Subcellular localization map of human hepatocyte proteins in humanized mouse liver on a high-fat, high-fructose diet (rows 1–385 of 1925)

Livers of mice repopulated with human hepatocytes were gently homogenized and separated on a density gradient into many fractions, and each fraction was analysed by mass spectrometry. Proteins were assigned to organelles by a neural network that learns each compartment's distribution across the gradient from known marker proteins. The mice were fed a high-fat, high-fructose diet, which drives fatty liver.

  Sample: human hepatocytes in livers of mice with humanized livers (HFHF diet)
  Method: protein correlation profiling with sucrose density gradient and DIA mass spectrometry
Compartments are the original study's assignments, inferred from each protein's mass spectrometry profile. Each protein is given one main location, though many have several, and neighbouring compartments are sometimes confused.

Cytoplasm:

| symbol | protein name | note |
| --- | --- | --- |
| AAGAB | Alpha- and gamma-adaptin-binding protein p34 |  |
| AARS1 | Alanine--tRNA ligase, cytoplasmic |  |
| ABCF3 | ATP-binding cassette sub-family F member 3 |  |
| ABRAXAS2 | BRISC complex subunit Abraxas 2 |  |
| ACAT2 | Acetyl-CoA acetyltransferase, cytosolic |  |
| ACO1 | Cytoplasmic aconitate hydratase |  |
| ACOT7 | Cytosolic acyl coenzyme A thioester hydrolase |  |
| ACYP1 | Acylphosphatase-1 |  |
| ADH1B | All-trans-retinol dehydrogenase [NAD(+)] ADH1B |  |
| ADH1C | Alcohol dehydrogenase 1C |  |
| ADIRF | Adipogenesis regulatory factor | annotated in UniProt as nucleus |
| ADK | Adenosine kinase |  |
| ADSL | Adenylosuccinate lyase |  |
| ADSS2 | Adenylosuccinate synthetase isozyme 2 |  |
| AFG2A | ATPase family gene 2 protein homolog A |  |
| AFTPH | Aftiphilin |  |
| AGFG2 | Arf-GAP domain and FG repeat-containing protein 2 |  |
| AHCY | Adenosylhomocysteinase |  |
| AHCYL1 | S-adenosylhomocysteine hydrolase-like protein 1 |  |
| AHSA1 | Activator of 90 kDa heat shock protein ATPase homolog 1 |  |
| AIDA | Axin interactor, dorsalization-associated protein |  |
| AIP | AH receptor-interacting protein |  |
| AK1 | Adenylate kinase isoenzyme 1 |  |
| AKAP10 | A-kinase anchor protein 10, mitochondrial |  |
| AKAP12 | A-kinase anchor protein 12 |  |
| AKR1A1 | Aldo-keto reductase family 1 member A1 |  |
| AKR1B1 | Aldo-keto reductase family 1 member B1 |  |
| AKR1C2 | Aldo-keto reductase family 1 member C2 |  |
| AKR1C3 | Aldo-keto reductase family 1 member C3 |  |
| AKR7A2 | Aflatoxin B1 aldehyde reductase member 2 |  |
| AKT2 | RAC-beta serine/threonine-protein kinase |  |
| ALDH1A1 | Aldehyde dehydrogenase 1A1 |  |
| ALDH1L1 | Cytosolic 10-formyltetrahydrofolate dehydrogenase |  |
| ALDH9A1 | 4-trimethylaminobutyraldehyde dehydrogenase |  |
| ALDOA | Fructose-bisphosphate aldolase A |  |
| ANKMY2 | Ankyrin repeat and MYND domain-containing protein 2 | annotated in UniProt as cell projection and cilium |
| ANXA1 | Annexin A1 |  |
| ANXA4 | Annexin A4 | annotated in UniProt as zymogen granule membrane |
| ANXA6 | Annexin |  |
| APBB1IP | Amyloid beta A4 precursor protein-binding family B member 1-interacting protein |  |
| APRT | Adenine phosphoribosyltransferase |  |
| ARF3/ARF1 | ADP-ribosylation factor 3 |  |
| ARFGAP3 | ADP-ribosylation factor GTPase-activating protein 3 |  |
| ARHGAP17 | Rho GTPase-activating protein 17 |  |
| ARHGDIA | Rho GDP-dissociation inhibitor 1 |  |
| ARHGEF1 | Rho guanine nucleotide exchange factor 1 |  |
| ARMC6 | Armadillo repeat-containing protein 6 |  |
| ARPC5 | Actin-related protein 2/3 complex subunit 5 |  |
| ASL | Argininosuccinate lyase |  |
| ASMTL | Probable bifunctional dTTP/UTP pyrophosphatase/methyltransferase protein |  |
| ASNS | Asparagine synthetase [glutamine-hydrolyzing] |  |
| ASPA | Aspartoacylase |  |
| ASS1 | Argininosuccinate synthase |  |
| ATG3 | Ubiquitin-like-conjugating enzyme ATG3 |  |
| ATG4B | Cysteine protease ATG4B |  |
| ATG7 | Ubiquitin-like modifier-activating enzyme ATG7 |  |
| ATIC | Bifunctional purine biosynthesis protein ATIC |  |
| ATP8B1 | Phospholipid-transporting ATPase IC | annotated in UniProt as cell membrane and apical cell membrane |
| BAG2 | BAG family molecular chaperone regulator 2 |  |
| BAG3 | BAG family molecular chaperone regulator 3 |  |
| BCAR3 | Breast cancer anti-estrogen resistance protein 3 |  |
| BCR | Breakpoint cluster region protein | annotated in UniProt as postsynaptic density and cell projection |
| BECN1 | Beclin-1 |  |
| BICD2 | Protein bicaudal D homolog 2 |  |
| BID | BH3-interacting domain death agonist |  |
| BIN1 | Myc box-dependent-interacting protein 1 |  |
| BLMH | Bleomycin hydrolase |  |
| BLVRA | Biliverdin reductase A |  |
| BLVRB | Flavin reductase (NADPH) |  |
| BORCS7 | BLOC-1-related complex subunit 7 | annotated in UniProt as lysosome |
| C19orf12 | Protein C19orf12 |  |
| CACYBP | Calcyclin-binding protein |  |
| CALCOCO2 | Calcium-binding and coiled-coil domain-containing protein 2 |  |
| CAMK1 | Calcium/calmodulin-dependent protein kinase type 1 |  |
| CAMKK2 | Calcium/calmodulin-dependent protein kinase kinase 2 |  |
| CAND1 | Cullin-associated NEDD8-dissociated protein 1 |  |
| CAPN1 | Calpain-1 catalytic subunit |  |
| CAPN2 | Calpain-2 catalytic subunit |  |
| CAPNS1 | Calpain small subunit 1 |  |
| CAPZA2 | F-actin-capping protein subunit alpha-2 |  |
| CARMIL1 | F-actin-uncapping protein LRRC16A |  |
| CARS1 | Cysteine--tRNA ligase, cytoplasmic |  |
| CASP1 | Caspase-1 |  |
| CASP4 | Caspase-4 |  |
| CASP6 | Caspase-6 |  |
| CAST | Calpastatin |  |
| CBFB | Core-binding factor subunit beta | annotated in UniProt as nucleus |
| CBL | E3 ubiquitin-protein ligase CBL |  |
| CBR3 | Carbonyl reductase [NADPH] 3 |  |
| CC2D1A | Coiled-coil and C2 domain-containing protein 1A |  |
| CCDC43 | Coiled-coil domain-containing protein 43 |  |
| CCDC50 | Coiled-coil domain-containing protein 50 |  |
| CCDC9 | Coiled-coil domain containing 9 |  |
| CDC37 | Hsp90 co-chaperone Cdc37 |  |
| CDC37L1 | Hsp90 co-chaperone Cdc37-like 1 |  |
| CDK4 | Cyclin-dependent kinase 4 |  |
| CDV3 | Protein CDV3 homolog |  |
| CHMP2A | Charged multivesicular body protein 2a | annotated in UniProt as late endosome membrane and nucleus |
| CHMP2B | Charged multivesicular body protein 2b |  |
| CHORDC1 | Cysteine and histidine-rich domain-containing protein 1 |  |
| CIAO3 | Cytosolic iron-sulfur assembly component 3 |  |
| CKB | Creatine kinase B-type |  |
| CLIC1 | Chloride intracellular channel protein 1 |  |
| CLIP1 | CAP-Gly domain-containing linker protein 1 |  |
| CNDP2 | Cytosolic non-specific dipeptidase |  |
| COMMD8 | COMM domain-containing protein 8 |  |
| COTL1 | Coactosin-like protein |  |
| CPNE3 | Copine-3 |  |
| CPPED1 | Serine/threonine-protein phosphatase CPPED1 |  |
| CRADD | Death domain-containing protein CRADD |  |
| CRYAB | Alpha-crystallin B chain |  |
| CRYZL1 | Quinone oxidoreductase-like protein 1 | annotated in UniProt as early endosome |
| CSDE1 | Cold shock domain-containing protein E1 |  |
| CSK | Tyrosine-protein kinase CSK |  |
| CSTB | Cystatin-B |  |
| CTIF | CBP80/20-dependent translation initiation factor |  |
| CTPS1 | CTP synthase 1 |  |
| CTPS2 | CTP synthase 2 |  |
| CTTN | Src substrate cortactin |  |
| CUL5 | Cullin-5 | annotated in UniProt as nucleus |
| CUTC | Copper homeostasis protein cutC homolog |  |
| CZIB | CXXC motif containing zinc binding protein |  |
| DCTD | Deoxycytidylate deaminase |  |
| DDAH1 | N(G),N(G)-dimethylarginine dimethylaminohydrolase 1 |  |
| DDHD2 | Triacylglycerol hydrolase DDHD2 |  |
| DDI2 | Protein DDI1 homolog 2 |  |
| DENR | Density-regulated protein |  |
| DESI1 | Desumoylating isopeptidase 1 |  |
| DFFA | DNA fragmentation factor subunit alpha |  |
| DHRS11 | Dehydrogenase/reductase SDR family member 11 | annotated in UniProt as secreted |
| DIP2C | Disco-interacting protein 2 homolog C |  |
| DNAJA1 | DnaJ homolog subfamily A member 1 |  |
| DNM1L | Dynamin-1-like protein |  |
| DOHH | Deoxyhypusine hydroxylase |  |
| DPP3 | Dipeptidyl peptidase 3 |  |
| DPP9 | Dipeptidyl peptidase 9 |  |
| DPYSL2 | Dihydropyrimidinase-related protein 2 |  |
| DPYSL3 | Dihydropyrimidinase-related protein 3 |  |
| DRAP1 | Dr1-associated corepressor | annotated in UniProt as nucleus |
| DRG2 | Developmentally-regulated GTP-binding protein 2 |  |
| DTD1 | D-aminoacyl-tRNA deacylase 1 |  |
| DYRK1A | Dual specificity tyrosine-phosphorylation-regulated kinase 1A | annotated in UniProt as nucleus |
| EEF1B2 | Elongation factor 1-beta |  |
| EFHD2 | EF-hand domain-containing protein D2 | annotated in UniProt as membrane raft |
| EFL1 | Elongation factor-like GTPase 1 |  |
| EIF4EBP1 | Eukaryotic translation initiation factor 4E-binding protein 1 |  |
| EIF4H | Eukaryotic translation initiation factor 4H |  |
| EIF5 | Eukaryotic translation initiation factor 5 |  |
| EIF5A | Eukaryotic translation initiation factor 5A-1 |  |
| ELP2 | Elongator complex protein 2 |  |
| ENAH | Protein enabled homolog |  |
| ENO1 | Alpha-enolase |  |
| ENO2 | Gamma-enolase |  |
| EPHX2 | Bifunctional epoxide hydrolase 2 |  |
| EPS15 | Epidermal growth factor receptor substrate 15 |  |
| EPS8L2 | Epidermal growth factor receptor kinase substrate 8-like protein 2 |  |
| FABP5 | Fatty acid-binding protein 5 |  |
| FADD | FAS-associated death domain protein |  |
| FAH | Fumarylacetoacetase |  |
| FAM114A1 | Protein NOXP20 |  |
| FAM13A | Protein FAM13A |  |
| FDPS | Farnesyl pyrophosphate synthase |  |
| FGD3 | FYVE, RhoGEF and PH domain-containing protein 3 |  |
| FKBP4 | Peptidyl-prolyl cis-trans isomerase FKBP4 |  |
| FLNC | Filamin-C |  |
| FNBP1L | Formin-binding protein 1-like |  |
| FNTA | Protein farnesyltransferase/geranylgeranyltransferase type-1 subunit alpha |  |
| FSCN1 | Fascin |  |
| FTO | Alpha-ketoglutarate-dependent dioxygenase FTO |  |
| G6PD | Glucose-6-phosphate 1-dehydrogenase |  |
| GALE | UDP-glucose 4-epimerase |  |
| GALK1 | Galactokinase |  |
| GALK2 | N-acetylgalactosamine kinase |  |
| GALT | Galactose-1-phosphate uridylyltransferase |  |
| GAPDH | Glyceraldehyde-3-phosphate dehydrogenase |  |
| GARS1 | Glycine--tRNA ligase |  |
| GART | Trifunctional purine biosynthetic protein adenosine-3 |  |
| GBE1 | 1,4-alpha-glucan-branching enzyme |  |
| GBP2 | Guanylate-binding protein 2 |  |
| GCA | Grancalcin |  |
| GDI1 | Rab GDP dissociation inhibitor alpha |  |
| GDI2 | Rab GDP dissociation inhibitor beta |  |
| GDPGP1 | GDP-D-glucose phosphorylase 1 |  |
| GFUS | GDP-L-fucose synthase |  |
| GGPS1 | Geranylgeranyl pyrophosphate synthase |  |
| GID4 | Glucose-induced degradation protein 4 homolog |  |
| GLO1 | Lactoylglutathione lyase |  |
| GLOD4 | Glyoxalase domain-containing protein 4 | annotated in UniProt as mitochondrion |
| GLRX | Glutaredoxin-1 |  |
| GLUL | Glutamine synthetase |  |
| GMFB | Glia maturation factor beta |  |
| GNB1L | Guanine nucleotide-binding protein subunit beta-like protein 1 |  |
| GPI | Glucose-6-phosphate isomerase |  |
| GRHPR | Glyoxylate reductase/hydroxypyruvate reductase |  |
| GSDME | Gasdermin-E |  |
| GSPT1 | Eukaryotic peptide chain release factor GTP-binding subunit ERF3A |  |
| GSR | Glutathione reductase, mitochondrial |  |
| GSTM1 | Glutathione S-transferase Mu 1 |  |
| GSTM2 | Glutathione S-transferase Mu 2 |  |
| GSTM4 | Glutathione S-transferase Mu 4 |  |
| GSTM5 | Glutathione S-transferase Mu 5 |  |
| GSTP1 | Glutathione S-transferase P |  |
| GTPBP1 | GTP-binding protein 1 |  |
| GUCY1B1 | Guanylate cyclase soluble subunit beta-1 |  |
| HARS1 | Histidine--tRNA ligase, cytoplasmic |  |
| HCLS1 | Hematopoietic lineage cell-specific protein |  |
| HDDC3 | Guanosine-3',5'-bis(diphosphate) 3'-pyrophosphohydrolase MESH1 |  |
| HERC4 | Probable E3 ubiquitin-protein ligase HERC4 |  |
| HGH1 | Protein HGH1 homolog |  |
| HINT1 | Adenosine 5'-monophosphoramidase HINT1 |  |
| HLCS | Biotin--protein ligase |  |
| HMGCS1 | Hydroxymethylglutaryl-CoA synthase, cytoplasmic |  |
| HNMT | Histamine N-methyltransferase |  |
| HPF1 | Histone PARylation factor 1 | annotated in UniProt as chromosome and nucleus |
| HPGD | 15-hydroxyprostaglandin dehydrogenase [NAD(+)] |  |
| HPRT1 | Hypoxanthine-guanine phosphoribosyltransferase |  |
| HSP90AA1 | Heat shock protein HSP 90-alpha |  |
| HSP90AB1 | Heat shock protein HSP 90-beta |  |
| HSPA1A/HSPA1B | Heat shock 70 kDa protein 1A |  |
| HSPA4 | Heat shock 70 kDa protein 4 |  |
| HSPB1 | Heat shock protein beta-1 |  |
| HSPBP1 | Hsp70-binding protein 1 |  |
| HSPH1 | Heat shock protein 105 kDa |  |
| HYI | Putative hydroxypyruvate isomerase |  |
| IDH1 | Isocitrate dehydrogenase [NADP] cytoplasmic |  |
| IFIT1 | Antiviral innate immune response effector IFIT1 |  |
| IGBP1 | Immunoglobulin-binding protein 1 |  |
| IMPDH2 | Inosine-5'-monophosphate dehydrogenase 2 |  |
| INPPL1 | Phosphatidylinositol 3,4,5-trisphosphate 5-phosphatase 2 |  |
| IPO4 | Importin-4 |  |
| IRS1 | Insulin receptor substrate 1 |  |
| ITPA | Inosine triphosphate pyrophosphatase |  |
| JMJD7 | Bifunctional peptidase and (3S)-lysyl hydroxylase JMJD7 |  |
| JPT1 | Jupiter microtubule associated homolog 1 |  |
| JPT2 | Jupiter microtubule associated homolog 2 |  |
| KIF21A | Kinesin-like protein KIF21A |  |
| KIF5B | Kinesin-1 heavy chain |  |
| KLC2 | Kinesin light chain 2 |  |
| KPNA3 | Importin subunit alpha-4 |  |
| KPNA6 | Importin subunit alpha-7 |  |
| KYAT1 | Kynurenine--oxoglutarate transaminase 1 |  |
| LAP3 | Cytosol aminopeptidase |  |
| LASP1 | LIM and SH3 domain protein 1 |  |
| LCMT1 | Leucine carboxyl methyltransferase 1 |  |
| LDHA | L-lactate dehydrogenase A chain |  |
| LDHB | L-lactate dehydrogenase B chain |  |
| LGALS1 | Galectin-1 |  |
| LGALS3 | Galectin-3 |  |
| LIMS1 | LIM and senescent cell antigen-like-containing domain protein 1 | annotated in UniProt as cell junction and focal adhesion |
| LPP | Lipoma-preferred partner |  |
| LRRC57 | Leucine-rich repeat-containing protein 57 | annotated in UniProt as membrane |
| LRRFIP1 | Leucine-rich repeat flightless-interacting protein 1 |  |
| LTA4H | Leukotriene A-4 hydrolase |  |
| LYPLA1 | Acyl-protein thioesterase 1 |  |
| LZTFL1 | Leucine zipper transcription factor-like protein 1 |  |
| MAP2K1 | Dual specificity mitogen-activated protein kinase kinase 1 |  |
| MAP2K2 | Dual specificity mitogen-activated protein kinase kinase 2 |  |
| MAP2K3 | Dual specificity mitogen-activated protein kinase kinase 3 |  |
| MAP3K4 | Mitogen-activated protein kinase kinase kinase 4 |  |
| MAP3K5 | Mitogen-activated protein kinase kinase kinase 5 |  |
| MAPK1 | Mitogen-activated protein kinase 1 |  |
| MAPK9 | Mitogen-activated protein kinase 9 |  |
| MAPRE1 | Microtubule-associated protein RP/EB family member 1 |  |
| MB21D2 | Nucleotidyltransferase MB21D2 |  |
| MCTS1 | Malignant T-cell-amplified sequence 1 |  |
| MDH1 | Malate dehydrogenase, cytoplasmic |  |
| METAP2 | Methionine aminopeptidase 2 |  |
| MIEN1 | Migration and invasion enhancer 1 |  |
| MIF | Macrophage migration inhibitory factor |  |
| MKRN2 | E3 ubiquitin-protein ligase makorin-2 |  |
| MOCS2 | Molybdopterin synthase sulfur carrier subunit |  |
| MPI | Mannose-6-phosphate isomerase |  |
| MSRA | Mitochondrial peptide methionine sulfoxide reductase |  |
| MSTO1 | Protein misato homolog 1 |  |
| MTAP | S-methyl-5'-thioadenosine phosphorylase |  |
| MTPN | Myotrophin |  |
| MTR | Methionine synthase |  |
| MVD | Diphosphomevalonate decarboxylase |  |
| MVK | Mevalonate kinase |  |
| MYH11 | Myosin-11 | annotated in UniProt as melanosome |
| MYO9B | Unconventional myosin-IXb |  |
| NAA10 | N-alpha-acetyltransferase 10 |  |
| NAA15 | N-alpha-acetyltransferase 15, NatA auxiliary subunit |  |
| NAGK | N-acetyl-D-glucosamine kinase |  |
| NANP | N-acylneuraminate-9-phosphatase |  |
| NARS1 | Asparagine--tRNA ligase, cytoplasmic |  |
| NCK1 | SH2/SH3 adapter protein NCK1 |  |
| NDRG1 | Protein NDRG1 |  |
| NEDD4 | E3 ubiquitin-protein ligase NEDD4 |  |
| NIBAN1 | Protein Niban 1 |  |
| NIBAN2 | Protein Niban 2 |  |
| NIT1 | Deaminated glutathione amidase |  |
| NIT2 | Omega-amidase NIT2 |  |
| NKIRAS1 | NF-kappa-B inhibitor-interacting Ras-like protein 1 |  |
| NKTR | NK-tumor recognition protein | annotated in UniProt as cell membrane |
| NME1 | Nucleoside diphosphate kinase A |  |
| NMI | N-myc-interactor |  |
| NOL3 | Nucleolar protein 3 |  |
| NPEPPS | Puromycin-sensitive aminopeptidase |  |
| NPLOC4 | Nuclear protein localization protein 4 homolog |  |
| NQO1 | NAD(P)H dehydrogenase [quinone] 1 |  |
| NQO2 | Ribosyldihydronicotinamide dehydrogenase [quinone] |  |
| NR3C1 | Glucocorticoid receptor |  |
| NRBF2 | Nuclear receptor-binding factor 2 |  |
| NRBP1 | Nuclear receptor-binding protein |  |
| NRBP2 | Nuclear receptor-binding protein 2 |  |
| NT5C | 5'(3')-deoxyribonucleotidase, cytosolic type |  |
| NUBP1 | Cytosolic Fe-S cluster assembly factor NUBP1 |  |
| NUDCD3 | NudC domain-containing protein 3 |  |
| NUDT4 | Diphosphoinositol polyphosphate phosphohydrolase 2 |  |
| NUDT4B/NUDT4 | Diphosphoinositol polyphosphate phosphohydrolase NUDT4B |  |
| OGA | Protein O-GlcNAcase |  |
| OLA1 | Obg-like ATPase 1 |  |
| OPTN | Optineurin |  |
| OSBPL1A | Oxysterol-binding protein-related protein 1 | annotated in UniProt as late endosome |
| OSTF1 | Osteoclast-stimulating factor 1 |  |
| OTUB1 | Ubiquitin thioesterase OTUB1 |  |
| OXSR1 | Serine/threonine-protein kinase OSR1 |  |
| PAFAH1B2 | Platelet-activating factor acetylhydrolase IB subunit alpha2 |  |
| PAIP1 | Polyadenylate-binding protein-interacting protein 1 |  |
| PANK4 | 4'-phosphopantetheine phosphatase |  |
| PARK7 | Parkinson disease protein 7 |  |
| PAWR | PRKC apoptosis WT1 regulator protein |  |
| PCBP2 | Poly(rC)-binding protein 2 |  |
| PCYT2 | Ethanolamine-phosphate cytidylyltransferase |  |
| PDCD5 | Programmed cell death protein 5 |  |
| PDCD6 | Programmed cell death protein 6 |  |
| PDCL | Phosducin-like protein | annotated in UniProt as cell projection and cilium |
| PEA15 | Astrocytic phosphoprotein PEA-15 |  |
| PEBP1 | Phosphatidylethanolamine-binding protein 1 |  |
| PEX5 | Peroxisomal targeting signal 1 receptor |  |
| PFDN1 | Prefoldin subunit 1 |  |
| PFDN2 | Prefoldin subunit 2 |  |
| PFKP | ATP-dependent 6-phosphofructokinase, platelet type |  |
| PFN1 | Profilin-1 |  |
| PGD | 6-phosphogluconate dehydrogenase, decarboxylating |  |
| PGM1 | Phosphoglucomutase-1 |  |
| PGM3 | Phosphoacetylglucosamine mutase |  |
| PHACTR4 | Phosphatase and actin regulator 4 |  |
| PHGDH | D-3-phosphoglycerate dehydrogenase |  |
| PHPT1 | 14 kDa phosphohistidine phosphatase |  |
| PIK3R1 | Phosphatidylinositol 3-kinase regulatory subunit alpha |  |
| PIP4K2C | Phosphatidylinositol 5-phosphate 4-kinase type-2 gamma |  |
| PITPNA | Phosphatidylinositol transfer protein alpha isoform |  |
| PITPNB | Phosphatidylinositol transfer protein beta isoform | annotated in UniProt as Golgi and endoplasmic reticulum |
| PLA2G4A | Cytosolic phospholipase A2 |  |
| PLPBP | Pyridoxal phosphate homeostasis protein |  |
| PNP | Purine nucleoside phosphorylase |  |
| PNPO | Pyridoxine-5'-phosphate oxidase |  |
| PPCDC | Phosphopantothenoylcysteine decarboxylase |  |
| PPID | Peptidyl-prolyl cis-trans isomerase D |  |
| PPIP5K1 | Inositol hexakisphosphate and diphosphoinositol-pentakisphosphate kinase 1 |  |
| PPM1A | Protein phosphatase 1A |  |
| PPP2R1A | Serine/threonine-protein phosphatase 2A 65 kDa regulatory subunit A alpha isoform |  |
| PPP2R1B | Serine/threonine-protein phosphatase 2A 65 kDa regulatory subunit A beta isoform |  |
| PPP2R2A | Serine/threonine-protein phosphatase 2A 55 kDa regulatory subunit B alpha isoform |  |
| PPP2R2D | Serine/threonine-protein phosphatase 2A 55 kDa regulatory subunit B delta isoform |  |
| PPP2R5A | Serine/threonine-protein phosphatase 2A 56 kDa regulatory subunit alpha isoform |  |
| PPP2R5D | Serine/threonine-protein phosphatase 2A 56 kDa regulatory subunit delta isoform |  |
| PPP2R5E | Serine/threonine-protein phosphatase 2A 56 kDa regulatory subunit epsilon isoform |  |
| PPP3CA | Protein phosphatase 3 catalytic subunit alpha |  |
| PPP3CB | Serine/threonine-protein phosphatase 2B catalytic subunit beta isoform |  |
| PPP5C | Serine/threonine-protein phosphatase 5 |  |
| PPP6R2 | Serine/threonine-protein phosphatase 6 regulatory subunit 2 |  |
| PPP6R3 | Serine/threonine-protein phosphatase 6 regulatory subunit 3 |  |
| PRDX2 | Peroxiredoxin-2 |  |
| PRDX6 | Peroxiredoxin-6 |  |
| PREP | Prolyl endopeptidase |  |
| PRKACA | cAMP-dependent protein kinase catalytic subunit alpha |  |
| PRKAR1A | cAMP-dependent protein kinase type I-alpha regulatory subunit | annotated in UniProt as cell membrane |
| PRKCA | Protein kinase C alpha type |  |
| PRKCD | Protein kinase C delta type |  |
| PRUNE1 | Exopolyphosphatase PRUNE1 |  |
| PRXL2B | Prostamide/prostaglandin F synthase |  |
| PSMD10 | 26S proteasome non-ATPase regulatory subunit 10 |  |
| PSMD9 | 26S proteasome non-ATPase regulatory subunit 9 |  |
| PSME1 | Proteasome activator complex subunit 1 |  |
| PSMF1 | Proteasome inhibitor PI31 subunit |  |
| PSPH | Phosphoserine phosphatase |  |
| PTEN | Phosphatidylinositol 3,4,5-trisphosphate 3-phosphatase and dual-specificity protein phosphatase PTEN |  |
| PTGES3 | Prostaglandin E synthase 3 |  |
| PTPN12 | Tyrosine-protein phosphatase non-receptor type 12 |  |
| PYGL | Glycogen phosphorylase, liver form |  |
| RABEP2 | Rab GTPase-binding effector protein 2 |  |
| RABL6 | Rab-like protein 6 |  |

Assignments mostly match textbook locations, such as peroxisomal beta-oxidation enzymes (ACOX2, ACAA1, HACL1, catalase), lysosomal hydrolases (HEXA, NEU1, CTSA, ACP2) and ER folding and insertion factors (PDIA6, EMC4, HM13). Some proteins that cycle between ER and Golgi, such as MAN1B1 and RER1, are placed in the Golgi, which reflects their shared fractionation behaviour.